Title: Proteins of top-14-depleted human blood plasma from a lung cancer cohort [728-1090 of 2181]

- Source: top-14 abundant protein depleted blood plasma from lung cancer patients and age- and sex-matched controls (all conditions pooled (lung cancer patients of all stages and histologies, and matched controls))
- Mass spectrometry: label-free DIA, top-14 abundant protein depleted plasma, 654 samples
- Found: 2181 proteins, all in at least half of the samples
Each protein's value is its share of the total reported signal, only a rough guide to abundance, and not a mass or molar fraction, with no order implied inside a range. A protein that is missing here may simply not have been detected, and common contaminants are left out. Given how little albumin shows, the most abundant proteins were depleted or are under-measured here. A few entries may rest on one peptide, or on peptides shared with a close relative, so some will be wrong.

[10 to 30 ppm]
ABCE1 (ATP-binding cassette sub-family E member 1); ABHD14B (Putative protein-lysine deacylase ABHD14B); ABRAXAS2 (BRISC complex subunit Abraxas 2); ABTB1 (Ankyrin repeat and BTB/POZ domain-containing protein 1); ACADVL (Very long-chain specific acyl-CoA dehydrogenase, mitochondrial); ACAN (Aggrecan core protein); ACHE (Acetylcholinesterase); ACRBP (Acrosin-binding protein); ADA2 (Adenosine deaminase 2); ADAMTSL2 (ADAMTS-like protein 2); ADGRF5 (Adhesion G protein-coupled receptor F5); ADGRG6 (Adhesion G-protein coupled receptor G6); AGA (N(4)-(beta-N-acetylglucosaminyl)-L-asparaginase); AGO2 (Protein argonaute-2); AGPAT4 (1-acyl-sn-glycerol-3-phosphate acyltransferase delta); ALKBH8 (tRNA (carboxymethyluridine(34)-5-O)-methyltransferase ALKBH8); ALPK3 (Alpha-protein kinase 3); AMDHD2 (N-acetylglucosamine-6-phosphate deacetylase); AMY1B/AMY1C/AMY1A (Alpha-amylase 1B); APOL6 (Apolipoprotein L6); ARHGEF5 (Rho guanine nucleotide exchange factor 5).
ASGR2 (Asialoglycoprotein receptor 2); ATP1A2 (Sodium/potassium-transporting ATPase subunit alpha-2); ATP6V1H (V-type proton ATPase subunit H); AXDND1 (Axonemal dynein light chain domain-containing protein 1); BLMH (Bleomycin hydrolase); BPGM (Bisphosphoglycerate mutase); BRD1 (Bromodomain-containing protein 1); BUB1 (Mitotic checkpoint serine/threonine-protein kinase BUB1); C1GALT1C1L (C1GALT1-specific chaperone 1-like protein); CA14 (Carbonic anhydrase 14); CACNA2D1 (Voltage-dependent calcium channel subunit alpha-2/delta-1); CACNA2D2 (Voltage-dependent calcium channel subunit alpha-2/delta-2); CADM1 (Cell adhesion molecule 1); CAMP (Cathelicidin antimicrobial peptide); CCDC80 (Coiled-coil domain-containing protein 80); CD34 (Hematopoietic progenitor cell antigen CD34); CD55 (Complement decay-accelerating factor); CD58 (Lymphocyte function-associated antigen 3); CD59 (CD59 glycoprotein); CDH2 (Cadherin-2); CDH6 (Cadherin-6).
CDR1 (Cerebellar degeneration-related antigen 1); CELSR3 (Cadherin EGF LAG seven-pass G-type receptor 3); CFL1 (Cofilin-1); CHI3L1 (Chitinase-3-like protein 1); CHST9 (Carbohydrate sulfotransferase 9); CHUK (Inhibitor of nuclear factor kappa-B kinase subunit alpha); CILK1 (Serine/threonine-protein kinase ICK); CKM (Creatine kinase M-type); CLTCL1 (Clathrin heavy chain 2); CMYA5 (Cardiomyopathy-associated protein 5); CNTFR (Ciliary neurotrophic factor receptor subunit alpha); CNTN3 (Contactin-3); CNTN4 (Contactin-4); COL6A3 (Collagen alpha-3(VI) chain); COPA (Coatomer subunit alpha); CPA3 (Mast cell carboxypeptidase A); CR1 (Complement receptor type 1); CRHBP (Corticotropin-releasing factor-binding protein); CROCC (Rootletin); CTSS (Cathepsin S); CXorf49 (Uncharacterized protein CXorf49).
DAG1 (Dystroglycan 1); DDN (Dendrin); DDTL (D-dopachrome decarboxylase-like protein); DDX5 (Probable ATP-dependent RNA helicase DDX5); DDX55 (ATP-dependent RNA helicase DDX55); DEFB112 (Beta-defensin 112); DEFB121 (Beta-defensin 121); DEUP1 (Deuterosome assembly protein 1); DKK3 (Dickkopf-related protein 3); DNAH5 (Dynein axonemal heavy chain 5); DSC2 (Desmocollin-2); EFEMP2 (EGF-containing fibulin-like extracellular matrix protein 2); EFNA1 (Ephrin-A1); EGFR (Epidermal growth factor receptor); EIF4G1 (Eukaryotic translation initiation factor 4 gamma 1); ENG (Endoglin); EPB41L4A (Band 4.1-like protein 4A); EXO1 (Exonuclease 1); EXT1 (Exostosin-1); EXTL2 (Exostosin-like 2); FADS2 (Acyl-CoA 6-desaturase).
FBXL2 (F-box/LRR-repeat protein 2); FCGR3B (Low affinity immunoglobulin gamma Fc region receptor III-B); FGFR1 (Fibroblast growth factor receptor 1); FKTN (Ribitol-5-phosphate transferase FKTN); FLNB (Filamin-B); FRAS1 (Extracellular matrix organizing protein FRAS1); FSTL1 (Follistatin-related protein 1); FUCA1 (Tissue alpha-L-fucosidase); GAPDH (Glyceraldehyde-3-phosphate dehydrogenase); GLIPR2 (Golgi-associated plant pathogenesis-related protein 1); GMPR (GMP reductase 1); GOLM1 (Golgi membrane protein 1); GOSR1 (Golgi SNAP receptor complex member 1); GPATCH1 (G patch domain-containing protein 1); GSS (Glutathione synthetase); GSTP1 (Glutathione S-transferase P); GTF2F2 (General transcription factor IIF subunit 2); HDAC2 (Histone deacetylase 2); HECTD4 (Probable E3 ubiquitin-protein ligase HECTD4); HPD (4-hydroxyphenylpyruvate dioxygenase); HSP90AB1 (Heat shock protein HSP 90-beta).
HSPA2 (Heat shock-related 70 kDa protein 2); IGFBP1 (Insulin-like growth factor-binding protein 1); IGHG4 (Immunoglobulin heavy constant gamma 4); IGHV1-2 (Immunoglobulin heavy variable 1-2); IGHV1-69 (Immunoglobulin heavy variable 1-69); IGHV3-15 (Immunoglobulin heavy variable 3-15); IGHV4-28 (Immunoglobulin heavy variable 4-28); IGHV5-10-1 (Immunoglobulin heavy variable 5-10-1); IGKV1-8 (Immunoglobulin kappa variable 1-8); IGKV1D-33/IGKV1-33 (Immunoglobulin kappa variable 1D-33); IGKV3D-15 (Immunoglobulin kappa variable 3D-15); IGLV1-51 (Immunoglobulin lambda variable 1-51); IGLV3-19 (Immunoglobulin lambda variable 3-19); IGLV3-21 (Immunoglobulin lambda variable 3-21); IGLV3-25 (Immunoglobulin lambda variable 3-25); IGLV3-9 (Immunoglobulin lambda variable 3-9); IL6R (Interleukin-6 receptor subunit alpha); IMPG2 (Interphotoreceptor matrix proteoglycan 2); INPPL1 (Phosphatidylinositol 3,4,5-trisphosphate 5-phosphatase 2); INTS7 (Integrator complex subunit 7); ITGA6 (Integrin alpha-6).
JAG1 (Protein jagged-1); KANK3 (KN motif and ankyrin repeat domain-containing protein 3); LGALS1 (Galectin-1); LHX9 (LIM/homeobox protein Lhx9); LILRB2 (Leukocyte immunoglobulin-like receptor subfamily B member 2); LMAN2 (Vesicular integral-membrane protein VIP36); LMO7 (LIM domain only protein 7); LNPEP (Leucyl-cystinyl aminopeptidase); LRP1B (Low-density lipoprotein receptor-related protein 1B); LRRC31 (Leucine-rich repeat-containing protein 31); LRRC8A (Volume-regulated anion channel subunit LRRC8A); LSAMP (Limbic system-associated membrane protein); LY75 (Lymphocyte antigen 75); MANBA (Beta-mannosidase); MANSC1 (MANSC domain-containing protein 1); MB (Myoglobin); MENT (Protein MENT); MET (Hepatocyte growth factor receptor); MFF (Mitochondrial fission factor); MGP (Matrix Gla protein); MMP2 (72 kDa type IV collagenase).
MMP9 (Matrix metalloproteinase-9); MMS22L (Protein MMS22-like); MPP1 (55 kDa erythrocyte membrane protein); MPP2 (MAGUK p55 subfamily member 2); MRC1 (Macrophage mannose receptor 1); MRC2 (C-type mannose receptor 2); MRPS31 (Small ribosomal subunit protein mS31); MSLN (Mesothelin); MTHFD1L (Monofunctional C1-tetrahydrofolate synthase, mitochondrial); MUL1 (Mitochondrial ubiquitin ligase activator of NFKB 1); MYL6 (Myosin light polypeptide 6); MYOC (Myocilin); NAGLU (Alpha-N-acetylglucosaminidase); NDUFA7 (NADH dehydrogenase [ubiquinone] 1 alpha subcomplex subunit 7); NEB (Nebulin); NEGR1 (Neuronal growth regulator 1); NEO1 (Neogenin); NID1 (Nidogen-1); NIPBL (Nipped-B-like protein); NLRP1 (NACHT, LRR and PYD domains-containing protein 1); NOL10 (Nucleolar protein 10).
NOTCH2 (Neurogenic locus notch homolog protein 2); NOX1 (NADPH oxidase 1); NPC2 (NPC intracellular cholesterol transporter 2); NRCAM (Neuronal cell adhesion molecule); NTAN1 (Protein N-terminal asparagine amidohydrolase); NUP62 (Nuclear pore glycoprotein p62); OMD (Osteomodulin); P4HB (Protein disulfide-isomerase); PAN3 (PAN2-PAN3 deadenylation complex subunit PAN3); PARG (Poly(ADP-ribose) glycohydrolase); PARK7 (Parkinson disease protein 7); PAXIP1 (PAX-interacting protein 1); PCDH18 (Protocadherin-18); PCDHB2 (Protocadherin beta-2); PDGFRB (Platelet-derived growth factor receptor beta); PDIA3 (Protein disulfide-isomerase A3); PF4V1 (Platelet factor 4 variant); PGK1 (Phosphoglycerate kinase 1); PGLYRP1 (Peptidoglycan recognition protein 1); PIWIL2 (Piwi-like protein 2); PKM (Pyruvate kinase PKM).
PKN1 (Serine/threonine-protein kinase N1); PLS1 (Plastin-1); POSTN (Periostin); PPP4R3B (Serine/threonine-protein phosphatase 4 regulatory subunit 3B); PRAMEF27/PRAMEF15/PRAMEF9 (PRAME family member 27); PRDX1 (Peroxiredoxin-1); PRKCSH (Glucosidase 2 subunit beta); PRRC2B (Protein PRRC2B); PSMA1 (Proteasome subunit alpha type-1); PSMA6 (Proteasome subunit alpha type-6); PSMA7 (Proteasome subunit alpha type-7); PSMB9 (Proteasome subunit beta type-9); PTPRF (Receptor-type tyrosine-protein phosphatase F); PTPRM (Receptor-type tyrosine-protein phosphatase mu); PWWP4 (Putative PWWP domain-containing DNA repair factor 4); PYGL (Glycogen phosphorylase, liver form); REG1A (Lithostathine-1-alpha); REG3A (Regenerating islet-derived protein 3-alpha); REL (Proto-oncogene c-Rel); RIDA (2-iminobutanoate/2-iminopropanoate deaminase); RNASE2 (Non-secretory ribonuclease).
RNF141 (RING finger protein 141); RNF214 (RING finger protein 214); SART3 (Spliceosome associated factor 3, U4/U6 recycling protein); SELENBP1 (Methanethiol oxidase); SH3YL1 (SH3 domain-containing YSC84-like protein 1); SLC12A5 (Solute carrier family 12 member 5); SLIT1 (Slit homolog 1 protein); SLK (STE20-like serine/threonine-protein kinase); SMARCC2 (SWI/SNF complex subunit SMARCC2); SOD1 (Superoxide dismutase [Cu-Zn]); SOD2 (Superoxide dismutase [Mn], mitochondrial); SORBS2 (Sorbin and SH3 domain-containing protein 2); SPARC (SPARC); SPARCL1 (SPARC-like protein 1); SPATA31E1 (Spermatogenesis-associated protein 31E1); SPEN (Msx2-interacting protein); SPO11 (Meiotic recombination protein SPO11); SPP1 (Osteopontin); SPTA1 (Spectrin alpha chain, erythrocytic 1); SRGN (Serglycin); STYX (Serine/threonine/tyrosine-interacting protein).
SURF6 (Surfeit locus protein 6); SYCP3 (Synaptonemal complex protein 3); SYNE2 (Nesprin-2); TALDO1 (Transaldolase); TBC1D30 (TBC1 domain family member 30); TBC1D9 (TBC1 domain family member 9); TBK1 (Serine/threonine-protein kinase TBK1); TDRD12 (Putative ATP-dependent RNA helicase TDRD12); TERF2 (Telomeric repeat-binding factor 2); TFPI (Tissue factor pathway inhibitor); THBS2 (Thrombospondin-2); TINF2 (TERF1-interacting nuclear factor 2); TKT (Transketolase); TLN2 (Talin-2); TMEM212 (Transmembrane protein 212); TP53BP1 (TP53-binding protein 1); TPM4 (Tropomyosin alpha-4 chain); TRAPPC13 (Trafficking protein particle complex subunit 13); TREML2 (Trem-like transcript 2 protein); TRPM4 (Transient receptor potential cation channel subfamily M member 4); TSSK6 (Testis-specific serine/threonine-protein kinase 6).
TTC38 (Tetratricopeptide repeat protein 38); UACA (Uveal autoantigen with coiled-coil domains and ankyrin repeats); UBB/UBC/RPS27A/… (Polyubiquitin-B); UMOD (Uromodulin); VCL (Vinculin); VPS13D (Intermembrane lipid transfer protein VPS13D); YWHAZ (14-3-3 protein zeta/delta); ZBED5 (Zinc finger BED domain-containing protein 5); ZBTB38 (Zinc finger and BTB domain-containing protein 38); ZNF256 (Zinc finger protein 256); ZNF462 (Zinc finger protein 462); ZNF467 (Zinc finger protein 467); ZNF581 (Zinc finger protein 581).

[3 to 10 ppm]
ABCD2 (ATP-binding cassette sub-family D member 2); ANG (Angiogenin); ATF6 (Cyclic AMP-dependent transcription factor ATF-6 alpha); ATF6B (Cyclic AMP-dependent transcription factor ATF-6 beta); ATRNL1 (Attractin-like protein 1); BDP1 (Transcription factor TFIIIB component B'' homolog); CALM1/CALM2/CALM3 (Calmodulin-1); CAPG (Macrophage-capping protein); CCDC126 (Coiled-coil domain-containing protein 126); CCDC88A (Girdin).
CCL18 (C-C motif chemokine 18); CCND2 (G1/S-specific cyclin-D2); CD248 (Endosialin); CDHR2 (Cadherin-related family member 2); CEACAM1 (Cell adhesion molecule CEACAM1); CFAP65 (Cilia- and flagella-associated protein 65); COL15A1 (Collagen alpha-1(XV) chain); COL3A1 (Collagen alpha-1(III) chain); CSGALNACT1 (Chondroitin sulfate N-acetylgalactosaminyltransferase 1); DIDO1 (Death-inducer obliterator 1).
DMBT1 (Scavenger receptor cysteine-rich domain-containing protein DMBT1); EIF4G2 (Eukaryotic translation initiation factor 4 gamma 2); ENO1 (Alpha-enolase); ENPEP (Glutamyl aminopeptidase); FABP1 (Fatty acid-binding protein, liver); FABP4 (Fatty acid-binding protein, adipocyte); FAM20A (Pseudokinase FAM20A); FAM20C (Extracellular serine/threonine protein kinase FAM20C); FAP (Prolyl endopeptidase FAP); FBN1 (Fibrillin-1).
FLOT2 (Flotillin-2); FTL (Ferritin light chain); GGA2 (ADP-ribosylation factor-binding protein GGA2); GLO1 (Lactoylglutathione lyase); GPNMB (Transmembrane glycoprotein NMB); HEXB (Beta-hexosaminidase subunit beta); HLA-B (HLA class I histocompatibility antigen, B alpha chain); HSPA1A/HSPA1B (Heat shock 70 kDa protein 1A); IGF1 (Insulin-like growth factor 1); IGFBP7 (Insulin-like growth factor-binding protein 7).
IGKV1-16 (Immunoglobulin kappa variable 1-16); IGKV1-17 (Immunoglobulin kappa variable 1-17); IL1R2 (Interleukin-1 receptor type 2); ITLN1 (Intelectin-1); KANSL3 (KAT8 regulatory NSL complex subunit 3); LARP6 (La-related protein 6); LEAP2 (Liver-expressed antimicrobial peptide 2); LGALS3 (Galectin-3); LRRC56 (Leucine-rich repeat-containing protein 56); MAN2B2 (Epididymis-specific alpha-mannosidase).
MAPRE2 (Microtubule-associated protein RP/EB family member 2); MARCO (Macrophage receptor MARCO); MDN1 (Midasin); MEGF9 (Multiple epidermal growth factor-like domains protein 9); MYH2 (Myosin-2); NBL1 (Neuroblastoma suppressor of tumorigenicity 1); NCAM2 (Neural cell adhesion molecule 2); NUMA1 (Nuclear mitotic apparatus protein 1); PALB2 (Partner and localizer of BRCA2); PCDH12 (Protocadherin-12).
PCOLCE (Procollagen C-endopeptidase enhancer 1); PGAM1 (Phosphoglycerate mutase 1); PLCH2 (1-phosphatidylinositol 4,5-bisphosphate phosphodiesterase eta-2); PLEC (Plectin); PLXNB2 (Plexin-B2); PMPCB (Mitochondrial-processing peptidase subunit beta); PRDX6 (Peroxiredoxin-6); PSAP (Prosaposin); PSMA4 (Proteasome subunit alpha type-4); PSMB1 (Proteasome subunit beta type-1).
PTPRZ1 (Receptor-type tyrosine-protein phosphatase zeta); RDX (Radixin); RELN (Reelin); ROGDI (Protein rogdi homolog); RYR2 (Ryanodine receptor 2); S100A4 (Protein S100-A4); SECTM1 (Secreted and transmembrane protein 1); SERPINI1 (Neuroserpin); SFTPB (Pulmonary surfactant-associated protein B); SH3BGRL3 (SH3 domain-binding glutamic acid-rich-like protein 3).
SIGLEC14 (Sialic acid-binding Ig-like lectin 14); SIRPA (Tyrosine-protein phosphatase non-receptor type substrate 1); SNED1 (Sushi, nidogen and EGF-like domain-containing protein 1); SPOCK3 (Testican-3); ST13 (Hsc70-interacting protein); SYT16 (Synaptotagmin-16); TCN1 (Transcobalamin-1); TENT5D (Terminal nucleotidyltransferase 5D); THSD7B (Thrombospondin type-1 domain-containing protein 7B); TIE1 (Tyrosine-protein kinase receptor Tie-1).
TNN (Tenascin-N); TPM3 (Tropomyosin alpha-3 chain); TTLL13 (Tubulin polyglutamylase TTLL13); USP42 (Ubiquitin carboxyl-terminal hydrolase 42); VPS18 (Vacuolar protein sorting-associated protein 18 homolog); YWHAE (14-3-3 protein epsilon); ZNF142 (Zinc finger protein 142); ZNF34 (Zinc finger protein 34).